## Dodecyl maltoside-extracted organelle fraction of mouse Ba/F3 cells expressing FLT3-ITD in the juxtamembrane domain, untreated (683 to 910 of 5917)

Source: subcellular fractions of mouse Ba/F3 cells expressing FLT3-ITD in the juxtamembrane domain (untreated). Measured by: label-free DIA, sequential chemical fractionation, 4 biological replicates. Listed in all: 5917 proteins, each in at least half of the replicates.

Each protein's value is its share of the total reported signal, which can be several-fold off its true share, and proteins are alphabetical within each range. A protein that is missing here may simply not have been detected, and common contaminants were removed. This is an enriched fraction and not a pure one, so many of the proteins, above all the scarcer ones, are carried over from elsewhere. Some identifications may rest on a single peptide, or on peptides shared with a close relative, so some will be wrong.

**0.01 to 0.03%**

| gene name | protein id | protein name | usual location |
| --- | --- | --- | --- |
| Aars2 | Q14CH7 | Alanine--tRNA ligase, mitochondrial | mitochondrion |
| Abcc1 | O35379 | Multidrug resistance-associated protein 1 | cell membrane and basolateral cell membrane |
| Acbd3 | Q8BMP6 | Golgi resident protein GCP60 | Golgi and mitochondrion |
| Acp6 | Q8BP40 | Lysophosphatidic acid phosphatase type 6 | mitochondrion |
| Acta1 | P68134 | Actin, alpha skeletal muscle | cytoplasm and cytoskeleton |
| Adam10 | O35598 | Disintegrin and metalloproteinase domain-containing protein 10 | cell membrane and Golgi |
| Afg3l1 | Q920A7 | Mitochondrial inner membrane m-AAA protease component AFG3L1 | mitochondrion |
| Alas1 | Q8VC19 | 5-aminolevulinate synthase, non-specific, mitochondrial | mitochondrion |
| Aldh4a1 | Q8CHT0 | Delta-1-pyrroline-5-carboxylate dehydrogenase, mitochondrial | mitochondrion |
| Alyref | O08583 | THO complex subunit 4 | nucleus and cytoplasm |
| Amfr | Q9R049 | E3 ubiquitin-protein ligase AMFR | endoplasmic reticulum |
| Anp32b | Q9EST5 | Acidic leucine-rich nuclear phosphoprotein 32 family member B | nucleus |
| Arfrp1 | Q8BXL7 | ADP-ribosylation factor-related protein 1 | Golgi |
| Atp13a1 | Q9EPE9 | Endoplasmic reticulum transmembrane helix translocase | endoplasmic reticulum |
| Atp6ap1 | Q9R1Q9 | V-type proton ATPase subunit S1 | endoplasmic reticulum and cytoplasmic vesicle |
| Atp6ap2 | Q9CYN9 | Renin receptor | endoplasmic reticulum and lysosome |
| Atp6v1b2 | P62814 | V-type proton ATPase subunit B, brain isoform | apical cell membrane and melanosome |
| Atp6v1f | Q9D1K2 | V-type proton ATPase subunit F | cytoplasmic vesicle and secretory vesicle |
| Atpaf2 | Q91YY4 | ATP synthase mitochondrial F1 complex assembly factor 2 | mitochondrion |
| B4galnt1 | Q09200 | Beta-1,4 N-acetylgalactosaminyltransferase 1 | Golgi |
| Bckdk | O55028 | Branched-chain alpha-ketoacid dehydrogenase kinase | mitochondrion |
| Bet1 | O35623 | BET1 homolog | endoplasmic reticulum and Golgi |
| Bnip3 | O55003 | BCL2/adenovirus E1B 19 kDa protein-interacting protein 3 | mitochondrion |
| Calu | O35887 | Calumenin | endoplasmic reticulum and Golgi |
| Capzb | P47757 | F-actin-capping protein subunit beta | cytoplasm and cytoskeleton |
| Cbwd1 | Cbwd1 |  |  |
| Cbx1 | P83917 | Chromobox protein homolog 1 | nucleus |
| Ccdc58 | Ccdc58 |  |  |
| Cct8 | P42932 | T-complex protein 1 subunit theta | cytoplasm and cytoskeleton |
| Cd48 | P18181 | CD48 antigen | cell membrane and membrane raft |
| Celf2 | Q9Z0H4 | CUGBP Elav-like family member 2 | nucleus and cytoplasm |
| Cisd3 | B1AR13 | CDGSH iron-sulfur domain-containing protein 3, mitochondrial | mitochondrion |
| Comt | O88587 | Catechol O-methyltransferase | cytoplasm and cell membrane |
| Copa | Q8CIE6 | Coatomer subunit alpha | cytoplasm and Golgi |
| Copz1 | P61924 | Coatomer subunit zeta-1 | cytoplasm and Golgi |
| Cox15 | Q8BJ03 | Heme A synthase COX15 | mitochondrion |
| Cox20 | Q9D7J4 | Cytochrome c oxidase assembly protein COX20, mitochondrial | mitochondrion |
| Cox7c | P17665 | Cytochrome c oxidase subunit 7C, mitochondrial | mitochondrion |
| Csf2rb | P26955 | Cytokine receptor common subunit beta | membrane |
| Csgalnact2 | Q8C1F4 | Chondroitin sulfate N-acetylgalactosaminyltransferase 2 | Golgi |
| Ctsa | P16675 | Lysosomal protective protein | lysosome |
| Cycs | P62897 | Cytochrome c, somatic | mitochondrion |
| Cyp11a1 | Q9QZ82 | Cholesterol side-chain cleavage enzyme, mitochondrial | mitochondrion |
| Dbt | P53395 | Lipoamide acyltransferase component of branched-chain alpha-keto acid dehydrogenase complex, mitochondrial | mitochondrion |
| Ddrgk1 | Q80WW9 | DDRGK domain-containing protein 1 | endoplasmic reticulum |
| Ddx21 | Q9JIK5 | Nucleolar RNA helicase 2 | nucleus and nucleolus |
| Derl1 | Q99J56 | Derlin-1 | endoplasmic reticulum |
| Dhodh | O35435 | Dihydroorotate dehydrogenase (quinone), mitochondrial | mitochondrion |
| Dnajc19 | Q9CQV7 | Mitochondrial import inner membrane translocase subunit TIM14 | mitochondrion |
| Dnajc3 | Q91YW3 | DnaJ homolog subfamily C member 3 | endoplasmic reticulum |
| Dtymk | P97930 | Thymidylate kinase |  |
| Efcab14 | Q8BGQ6 | EF-hand calcium-binding domain-containing protein 14 |  |
| Emc1 | Q8C7X2 | ER membrane protein complex subunit 1 | endoplasmic reticulum |
| Emc2 | Q9CRD2 | ER membrane protein complex subunit 2 | endoplasmic reticulum |
| Emc4 | Q9CZX9 | ER membrane protein complex subunit 4 | endoplasmic reticulum |
| Emilin2 | Q8K482 | EMILIN-2 | secreted and extracellular space |
| Epb41 | P48193 | Protein 4.1 | nucleus and cytoplasm |
| Ergic1 | Q9DC16 | Endoplasmic reticulum-Golgi intermediate compartment protein 1 | endoplasmic reticulum and Golgi |
| Ergic3 | Q9CQE7 | Endoplasmic reticulum-Golgi intermediate compartment protein 3 | endoplasmic reticulum and Golgi |
| Ero1a | Q8R180 | ERO1-like protein alpha | endoplasmic reticulum and Golgi |
| Fam136a | Q9CR98 | Protein FAM136A |  |
| Far1 | Q922J9 | Fatty acyl-CoA reductase 1 | peroxisome |
| Fcer1g | P20491 | High affinity immunoglobulin epsilon receptor subunit gamma | cell membrane |
| Fkbp1a | P26883 | Peptidyl-prolyl cis-trans isomerase FKBP1A | cytoplasm and cytosol |
| Fubp1 | Q91WJ8 | Far upstream element-binding protein 1 | nucleus |
| Fus | P56959 | RNA-binding protein FUS | nucleus |
| Gaa | P70699 | Lysosomal alpha-glucosidase | lysosome |
| Gadd45gip1 | Q9CR59 | Large ribosomal subunit protein mL64 | mitochondrion and nucleus |
| Galnt7 | Q80VA0 | N-acetylgalactosaminyltransferase 7 | Golgi |
| Gars | Gars |  |  |
| Gatad1 | Q920S3 | GATA zinc finger domain-containing protein 1 | nucleus |
| Glb1 | P23780 | Beta-galactosidase | lysosome |
| Glod4 | Q9CPV4 | Glyoxalase domain-containing protein 4 | mitochondrion |
| Gnas | Gnas |  |  |
| Gng2 | P63213 | Guanine nucleotide-binding protein G(I)/G(S)/G(O) subunit gamma-2 | cell membrane |
| Golga5 | Q9QYE6 | Golgin subfamily A member 5 | Golgi |
| Golph3 | Q9CRA5 | Golgi phosphoprotein 3 | Golgi and mitochondrion |
| Gpaa1 | Q9WTK3 | GPI-anchor transamidase component GPAA1 | endoplasmic reticulum |
| Gpi | P06745 | Glucose-6-phosphate isomerase | cytoplasm and secreted |
| Gpt2 | Q8BGT5 | Alanine aminotransferase 2 |  |
| Grpel2 | O88396 | GrpE protein homolog 2, mitochondrial | mitochondrion |
| Gsr | P47791 | Glutathione reductase, mitochondrial | mitochondrion and cytoplasm |
| H2-D1 | H2-D1 |  |  |
| Hdhd5 | Q91WM2 | Haloacid dehalogenase-like hydrolase domain-containing 5 |  |
| Hdlbp | Q8VDJ3 | Vigilin | cytoplasm and nucleus |
| Hint2 | Q9D0S9 | Adenosine 5'-monophosphoramidase HINT2 | mitochondrion |
| Hmgb1 | P63158 | High mobility group protein B1 | nucleus and cytoplasm |
| Hmgb2 | P30681 | High mobility group protein B2 | nucleus and chromosome |
| Hscb | Q8K3A0 | Iron-sulfur cluster co-chaperone protein HscB | cytoplasm and mitochondrion |
| Hsd17b4 | P51660 | Peroxisomal multifunctional enzyme type 2 | peroxisome |
| Iap | Iap |  |  |
| Igfbp4 | P47879 | Insulin-like growth factor-binding protein 4 | secreted |
| Ilf3 | Q9Z1X4 | Interleukin enhancer-binding factor 3 | nucleus and nucleolus |
| Iscu | Q9D7P6 | Iron-sulfur cluster assembly enzyme ISCU | mitochondrion |
| Itgb5 | O70309 | Integrin beta-5 | cell membrane |
| Itm2b | O89051 | Integral membrane protein 2B | Golgi and cell membrane |
| Khsrp | Q3U0V1 | Far upstream element-binding protein 2 | nucleus and cytoplasm |
| Kpna2 | P52293 | Importin subunit alpha-1 | cytoplasm and nucleus |
| Kpnb1 | P70168 | Importin subunit beta-1 | cytoplasm and nucleus |
| Lamtor2 | Q9JHS3 | Ragulator complex protein LAMTOR2 | late endosome membrane and lysosome |
| Lias | Q99M04 | Lipoyl synthase, mitochondrial | mitochondrion |
| Lmnb1 | P14733 | Lamin-B1 | nucleus |
| Lrmp | Lrmp |  |  |
| Lsg1 | Q3UM18 | Large subunit GTPase 1 homolog | cytoplasm and endoplasmic reticulum |
| Lss | Q8BLN5 | Lanosterol synthase | endoplasmic reticulum |
| Lyar | Q08288 | Cell growth-regulating nucleolar protein | nucleus and nucleolus |
| Lyrm4 | Q8K215 | LYR motif-containing protein 4 | mitochondrion and nucleus |
| Man2a1 | P27046 | Alpha-mannosidase 2 | Golgi |
| Map3k5 | O35099 | Mitogen-activated protein kinase kinase kinase 5 | cytoplasm and endoplasmic reticulum |
| Mavs | Q8VCF0 | Mitochondrial antiviral-signaling protein | mitochondrion and peroxisome |
| Mcfd2 | Q8K5B2 | Multiple coagulation factor deficiency protein 2 homolog | endoplasmic reticulum and Golgi |
| Mcm2 | P97310 | DNA replication licensing factor MCM2 | nucleus and chromosome |
| Mcu | Q3UMR5 | Calcium uniporter protein, mitochondrial | mitochondrion |
| Mfsd10 | Q9D2V8 | Major facilitator superfamily domain-containing protein 10 | nucleus and cell membrane |
| Mgst2 | A2RST1 | Microsomal glutathione S-transferase 2 | endoplasmic reticulum and microsome membrane |
| Mia2 | Q91ZV0 | Melanoma inhibitory activity protein 2 | endoplasmic reticulum |
| Mrpl1 | Q99N96 | Large ribosomal subunit protein uL1m | mitochondrion |
| Mrpl2 | Q9D773 | Large ribosomal subunit protein uL2m | mitochondrion |
| Mrpl28 | Q9D1B9 | Large ribosomal subunit protein bL28m | mitochondrion |
| Mrpl30 | Q9D7N6 | Large ribosomal subunit protein uL30m | mitochondrion |
| Mrpl44 | Q9CY73 | Large ribosomal subunit protein mL44 | mitochondrion |
| Mrpl48 | Q8JZS9 | Large ribosomal subunit protein mL48 | mitochondrion |
| Mrpl53 | Q9D1H8 | Large ribosomal subunit protein mL53 | mitochondrion |
| Mrpl55 | Q9CZ83 | Large ribosomal subunit protein mL55 | mitochondrion |
| Mrps10 | Q80ZK0 | Small ribosomal subunit protein uS10m | mitochondrion |
| Mrps14 | Q9CR88 | Small ribosomal subunit protein uS14m | mitochondrion |
| Mrps18b | Q99N84 | Small ribosomal subunit protein mS40 | mitochondrion |
| Mrps25 | Q9D125 | Small ribosomal subunit protein mS25 | mitochondrion |
| Mrps31 | Q61733 | Small ribosomal subunit protein mS31 | mitochondrion |
| Mrps33 | Q9D2R8 | Small ribosomal subunit protein mS33 | mitochondrion |
| Mrps35 | Q8BJZ4 | Small ribosomal subunit protein mS35 | mitochondrion |
| Mtatp8 | P03930 | ATP synthase F(0) complex subunit 8 | mitochondrion |
| Mthfd2 | P18155 | Bifunctional methylenetetrahydrofolate dehydrogenase/cyclohydrolase, mitochondrial | mitochondrion |
| Nadk2 | Q8C5H8 | NAD kinase 2, mitochondrial | mitochondrion |
| Nagpa | Q8BJ48 | N-acetylglucosamine-1-phosphodiester alpha-N-acetylglucosaminidase | Golgi |
| Napg | Q9CWZ7 | Gamma-soluble NSF attachment protein | membrane and Golgi |
| Ncln | Q8VCM8 | BOS complex subunit NCLN | endoplasmic reticulum |
| Ndufa6 | Q9CQZ5 | NADH dehydrogenase [ubiquinone] 1 alpha subcomplex subunit 6 | mitochondrion |
| Ndufa7 | Q9Z1P6 | NADH dehydrogenase [ubiquinone] 1 alpha subcomplex subunit 7 | mitochondrion |
| Ndufb3 | Q9CQZ6 | NADH dehydrogenase [ubiquinone] 1 beta subcomplex subunit 3 | mitochondrion |
| Ndufb4 | Q9CQC7 | NADH dehydrogenase [ubiquinone] 1 beta subcomplex subunit 4 | mitochondrion |
| Ndufb6 | Q3UIU2 | NADH dehydrogenase [ubiquinone] 1 beta subcomplex subunit 6 | mitochondrion |
| Ndufb8 | Q9D6J5 | NADH dehydrogenase [ubiquinone] 1 beta subcomplex subunit 8, mitochondrial | mitochondrion |
| Ndufs5 | Q99LY9 | NADH dehydrogenase [ubiquinone] iron-sulfur protein 5 | mitochondrion |
| Ndufv3 | Q8BK30 | NADH dehydrogenase [ubiquinone] flavoprotein 3, mitochondrial | mitochondrion |
| Npm3 | Q9CPP0 | Nucleoplasmin-3 | nucleus and nucleolus |
| Nptn | P97300 | Neuroplastin | cell membrane and postsynaptic density |
| Nup210 | Q9QY81 | Nuclear pore membrane glycoprotein 210 | nucleus and nuclear pore complex |
| Ociad1 | Q9CRD0 | OCIA domain-containing protein 1 | endosome |
| Opa1 | P58281 | Dynamin-like GTPase OPA1, mitochondrial | mitochondrion |
| Os9 | Q8K2C7 | Protein OS-9 | endoplasmic reticulum |
| Oxa1l | Q8BGA9 | Mitochondrial inner membrane protein OXA1L | mitochondrion |
| Pa2g4 | P50580 | Proliferation-associated protein 2G4 | cytoplasm and nucleus |
| Pabpc1 | P29341 | Polyadenylate-binding protein 1 | cytoplasm and stress granule |
| Palm | Q9Z0P4 | Paralemmin-1 | cell membrane and cell projection |
| Pcyox1l | Q8C7K6 | Prenylcysteine oxidase 1-like | secreted |
| Pdhx | Q8BKZ9 | Pyruvate dehydrogenase protein X component, mitochondrial | mitochondrion |
| Pdk1 | Q8BFP9 | [Pyruvate dehydrogenase (acetyl-transferring)] kinase isozyme 1, mitochondrial | mitochondrion |
| Pdp2 | Q504M2 | [Pyruvate dehydrogenase [acetyl-transferring]]-phosphatase 2, mitochondrial | mitochondrion |
| Pebp1 | P70296 | Phosphatidylethanolamine-binding protein 1 | cytoplasm |
| Pex14 | Q9R0A0 | Peroxisomal membrane protein PEX14 | peroxisome |
| Pgam5 | Q8BX10 | Serine/threonine-protein phosphatase PGAM5, mitochondrial | mitochondrion |
| Pigs | Q6PD26 | GPI-anchor transamidase component PIGS | endoplasmic reticulum |
| Plpbp | Q9Z2Y8 | Pyridoxal phosphate homeostasis protein |  |
| Poldip2 | Q91VA6 | Polymerase delta-interacting protein 2 | mitochondrion and nucleus |
| Ppp2r1a | Q76MZ3 | Serine/threonine-protein phosphatase 2A 65 kDa regulatory subunit A alpha isoform | cytoplasm and nucleus |
| Prdx1 | P35700 | Peroxiredoxin-1 | cytoplasm |
| Prdx4 | O08807 | Peroxiredoxin-4 | cytoplasm and endoplasmic reticulum |
| Ptges3 | Q9R0Q7 | Prostaglandin E synthase 3 | cytoplasm |
| Rab5b | P61021 | Ras-related protein Rab-5B | cell membrane and early endosome membrane |
| Rangap1 | P46061 | Ran GTPase-activating protein 1 | cytoplasm and nucleus |
| Rars2 | Q3U186 | Probable arginine--tRNA ligase, mitochondrial | mitochondrion |
| Rbm14 | Q8C2Q3 | RNA-binding protein 14 | nucleus and nucleolus |
| Reep6 | Q9JM62 | Receptor expression-enhancing protein 6 | endoplasmic reticulum and cytoplasmic vesicle |
| Rexo2 | Q9D8S4 | Oligoribonuclease, mitochondrial | mitochondrion and cytoplasm |
| Rhoa | Q9QUI0 | Transforming protein RhoA | cell membrane and cytoplasm |
| Rhot2 | Q8JZN7 | Mitochondrial Rho GTPase 2 | mitochondrion |
| Rida | P52760 | 2-iminobutanoate/2-iminopropanoate deaminase | cytoplasm and nucleus |
| Rmdn1 | Q9DCV4 | Regulator of microtubule dynamics protein 1 | cytoplasm and cytoskeleton |
| Rnf130 | Q8VEM1 | E3 ubiquitin-protein ligase RNF130 | membrane and cytoplasm |
| Rpl37a | P61514 | Large ribosomal subunit protein eL43 | cytoplasm |
| Rps27 | Q6ZWU9 | Small ribosomal subunit protein eS27 | cytoplasm and nucleus |
| Rps27a | P62983 | Ubiquitin-ribosomal protein eS31 fusion protein | cytoplasm and nucleus |
| Rps27l | Q6ZWY3 | Small ribosomal subunit protein eS27-like |  |
| Samm50 | Q8BGH2 | Sorting and assembly machinery component 50 homolog | mitochondrion and cytoplasm |
| Scamp3 | O35609 | Secretory carrier-associated membrane protein 3 | membrane |
| Sccpdh | Q8R127 | Saccharopine dehydrogenase-like oxidoreductase |  |
| Scfd1 | Q8BRF7 | Sec1 family domain-containing protein 1 | cytoplasm and endoplasmic reticulum |
| Sco2 | Q8VCL2 | Protein SCO2 homolog, mitochondrial | mitochondrion |
| Sec62 | Q8BU14 | Translocation protein SEC62 | endoplasmic reticulum |
| Sec63 | Q8VHE0 | Translocation protein SEC63 homolog | endoplasmic reticulum |
| Sf3b1 | Q99NB9 | Splicing factor 3B subunit 1 | nucleus |
| Slc9a3r1 | Slc9a3r1 |  |  |
| Slirp | Q9D8T7 | SRA stem-loop-interacting RNA-binding protein, mitochondrial | mitochondrion and nucleus |
| Snrpg | P62309 | Small nuclear ribonucleoprotein G | cytoplasm and cytosol |
| Snx3 | O70492 | Sorting nexin-3 | early endosome and cytoplasmic vesicle |
| Spcs1 | Q9D958 | Signal peptidase complex subunit 1 | endoplasmic reticulum |
| Sptlc1 | O35704 | Serine palmitoyltransferase 1 | endoplasmic reticulum |
| Sptlc2 | P97363 | Serine palmitoyltransferase 2 | endoplasmic reticulum |
| St3gal2 | Q11204 | CMP-N-acetylneuraminate-beta-galactosamide-alpha-2,3-sialyltransferase 2 | Golgi and secreted |
| Stim1 | P70302 | Stromal interaction molecule 1 | cell membrane and endoplasmic reticulum |
| Stip1 | Q60864 | Stress-induced-phosphoprotein 1 | cytoplasm and nucleus |
| Tap1 | P21958 | Antigen peptide transporter 1 | endoplasmic reticulum |
| Tap2 | P36371 | Antigen peptide transporter 2 | endoplasmic reticulum |
| Tbxas1 | P36423 | Thromboxane-A synthase | endoplasmic reticulum |
| Tfam | P40630 | Transcription factor A, mitochondrial | mitochondrion and nucleus |
| Tm9sf1 | Q9DBU0 | Transmembrane 9 superfamily member 1 | lysosome and cytoplasmic vesicle |
| Tmco1 | Q921L3 | Calcium load-activated calcium channel | endoplasmic reticulum and Golgi |
| Tmem11 | Q8BK08 | Transmembrane protein 11, mitochondrial | mitochondrion |
| Tmem14c | Q9CQN6 | Transmembrane protein 14C | mitochondrion |
| Tmem160 | Q9D938 | Transmembrane protein 160 | mitochondrion |
| Tmem230 | Q8CIB6 | Transmembrane protein 230 | membrane and cytoplasmic vesicle |
| Tmf1 | B9EKI3 | TATA element modulatory factor | cytoplasm and nucleus |
| Tmx2 | Q9D710 | Thioredoxin-related transmembrane protein 2 | endoplasmic reticulum and mitochondrion |
| Trcg1 | Q58Y74 | Taste receptor cell protein 1 |  |
| Trmt10c | Q3UFY8 | tRNA methyltransferase 10 homolog C | mitochondrion |
| Trnt1 | Q8K1J6 | CCA tRNA nucleotidyltransferase 1, mitochondrial | mitochondrion and cytoplasm |
| Tspo | P50637 | Translocator protein | mitochondrion and membrane |
| Txndc12 | Q9CQU0 | Thioredoxin domain-containing protein 12 | endoplasmic reticulum |
| Txndc5 | Q91W90 | Thioredoxin domain-containing protein 5 | endoplasmic reticulum |
| Ube4a | E9Q735 | Ubiquitin conjugation factor E4 A | cytoplasm |
| Ubxn4 | Q8VCH8 | UBX domain-containing protein 4 | endoplasmic reticulum and nucleus |
| Ufsp2 | Q99K23 | Ufm1-specific protease 2 | endoplasmic reticulum and cytoplasm |
| Vamp4 | O70480 | Vesicle-associated membrane protein 4 | Golgi |
| Vmp1 | Q99KU0 | Vacuole membrane protein 1 | endoplasmic reticulum and cell membrane |
| Yipf4 | Q8C407 | Protein YIPF4 | Golgi |
| Yipf5 | Q9EQQ2 | Protein YIPF5 | Golgi and cytoplasmic vesicle |
| Zadh2 | Zadh2 |  |  |